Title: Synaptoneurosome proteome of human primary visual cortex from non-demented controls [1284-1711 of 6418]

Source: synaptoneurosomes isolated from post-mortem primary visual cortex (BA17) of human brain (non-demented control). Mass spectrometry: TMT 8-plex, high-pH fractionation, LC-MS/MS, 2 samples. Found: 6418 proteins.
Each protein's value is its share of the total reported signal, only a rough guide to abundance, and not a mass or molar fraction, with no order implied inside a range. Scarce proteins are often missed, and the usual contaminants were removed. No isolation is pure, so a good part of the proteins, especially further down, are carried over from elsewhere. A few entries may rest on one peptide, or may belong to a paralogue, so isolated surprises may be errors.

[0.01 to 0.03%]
A2M/PZP; ABCA2; ABCD3; ABCE1; ABLIM1; ACAD8; ACBD7; ACSF3; ACSL1; ACSS2; ACTR10; ADAM10; ADAP1; ADCY9; ADGRL3; AGAP3; AGPS; AIP; AK4; ALDH18A1; AMER2; ANK1.
ANKMY2; ANXA2; AP1M1; APEX1; APOA1; ARF4; ARFGAP2; ARHGAP32; ARHGAP44; ARHGEF11; ARL2; ARL3; ARL6IP1; ARL6IP5; ARL8B; ARPC4; ARPC5L; ASTN1; ATP6V0C; ATP6V1G1; B2R8E4 (cDNA, FLJ93859, highly similar to Homo sapiens protein phosphatase 1A (formerly 2C), magnesium-dependent, alpha isoform (PPM1A), mRNA); BAG5.
BAG6; BCAP29; BCAS3; BCS1L; BLTP3B; BRSK1; BRSK2; C1orf198; C2CD2L; CA1; CACNA1A; CACNA1B; CACNA2D3; CACNB1; CACNB3; CADM4; CALB2; CAMK1; CAMKK1; CAPN2; CAPZA1; CARMIL1.
CAST; CAT; CBR3; CCDC136; CD200; CD38; CDH10; CDH2; CHL1; CHMP5; CHP1; CIAPIN1; CKAP4; CLINT1; CNKSR2; CNTNAP5; COPS3; CORO7; COX7A2; CPNE4; CRABP1; CRACDL.
CSNK2B; CUL4B; CYB5B; CYB5R2; DCTN5; DDAH2; DENND1A; DENR; DGKZ; DIAPH1; DIRAS2; DMD; DNAJA1; DNAJA3; DNAJB1; DNAJB4; DNAJC7; DOCK3; DOCK5; DTNA; DUSP3; DUT.
DYNC1I2; DYNLL1; DYRK1A; ECHDC1; ECPAS; EDIL3; EEF1D; EIF2AK2; EIF2S1; EIF2S3/EIF2S3B; EIF3B; EIF3C; EIF3E; EIF4A1; EIF4G3; EIF5; ELAVL2; ELMO1; EML2; ENOPH1; ENSA; EPHX1.
ERMP1; ESYT2; EVI5L; EXOC3; EXOC4; FAAH; FABP5/FABP5P3; FAF1; FAM114A2; FAM81A; FGA; FKBP3; FLNB; FOLH1; FXR1; FYN; GABARAPL2; GCN1; GDAP1L1; GLIPR2; GMPS; GNA11.
GNA13; GNB2; GNG3; GPC1; GPSM1; GRB2; GRIA1; GRID1; GRIN2B; GRK2; GRM3; GRPEL1; GSPT1; GSTK1; GUK1; GYS1; H1-4; HACD3; HAPLN4; HARS1; HBD; HBS1L.
HEBP1; HECW2; HERC4; HINT3; HIP1; HMGB1; HNRNPA1; HNRNPA3; HNRNPC; HNRNPD; HNRNPR; HP1BP3; HPCA; HSBP1; HSD17B10; HSD17B12; HSDL1; HSPB1; I1SRC5 (UBE2L3/KRAS fusion protein); IMPA1; INPP5A; IPO7.
IQGAP1; ISCU; IST1; ITGB8; IVD; JAKMIP3; KARS1; KATNB1; KCND3; KCTD16; KGD4; KHSRP; KIF3A; KIFBP; KNDC1; LIN7A; LIPE; LMTK3; LRPAP1; LRRC57; LRRC59; MAIP1.
MAP7D2; MAPK10; MAPK3; MAPRE1; MAT2A; MBLAC2; MCAM; MCF2L; ME2; MFF; MGLL; MGST3; MICU3; MIF; MLC1; MLEC; MON2; MPP1; MRPS9; MT3; MTARC2; MTMR1.
MTX1; MTX2; MTX3; MYLK; MYO1E; NAA15; NAMPT; NAP1L4; NAXD; NBAS; NDRG3; NDUFA7; NDUFAF2; NDUFAF4; NDUFB11; NDUFB3; NDUFS5; NDUFV3; NECAB2; NECAP1; NEDD4L; NEDD8.
NEO1; NGEF; NIF3L1; NIPSNAP3A; NLGN2; NRGN; NSFL1C; NT5E; NUDCD3; OAT; OLFM1; OSBPL8; OXSR1; PACSIN2; PACSIN3; PAK2; PCSK1; PCYOX1; PDE4B; PDPK1; PDXP; PEPD.
PGAM5; PGLS; PGM3; PGP; PGRMC1; PHKB; PICALM; PIK3C3; PLAA; PLCD3; PLCL2; PLEKHA6; PLIN3; PLXNC1; PMPCA; PMPCB; PNPLA8; PNPT1; POR; PPFIA4; PPIF; PPP3CB.
PREX1; PRKAA1; PRKAR2A; PRKRA; PRMT5; PSMB7; PSMC4; PTPA; PTPRA; PTPRN2; RAB11FIP5; RAB23; RAB2A; RAB39B; RAB3D; RAB6A; RABGEF1; RABGGTA; RALBP1; RALGAPA1; RASAL2; RASGRF2.
RB1CC1; RELCH; RFTN1; RHEB; RIMBP2; RPL10A; RPL12; RPL13A; RPL17; RPL24; RPL28; RPL34; RPLP0; RPS12; RPS16; RPS18; RPS5; RPS7; RPS8; RPSA; RRBP1; RUVBL1.
S100A1; SAE1; SAR1A; SARS2; SCRIB; SEMA4D; SESTD1; SFN; SFXN5; SHANK1; SHC3; SHMT2; SLC14A1; SLC27A4; SLC2A3; SLC30A9; SLC32A1; SLC9A1; SMCR8; SNCB; SNTA1; SNX2.
SNX4; SNX9; SORCS2; SORT1; SRP68; SRP72; SRSF1; STAM; STAT1; STOML2; STX12; STX7; SYNPR; TAOK1; TAX1BP1; TBC1D10B; TCEAL5; TECR; TENM4; TEX2; TIMM50; TMEM30A.
TMEM65; TMOD1; TMX3; TNPO1; TOLLIP; TRAPPC3; TRAPPC8; TRIM3; TRMT10C; TSC22D1; UBA3; UBE3C; UBE4A; UBXN6; USP11; USP15; USP47; VPS11; VPS13D; VPS16; VPS18; VPS26A.
VPS29; VPS33B; VPS35L; VPS8; WARS1; WASL; WBP2; WDR41; XPNPEP1; XRCC5.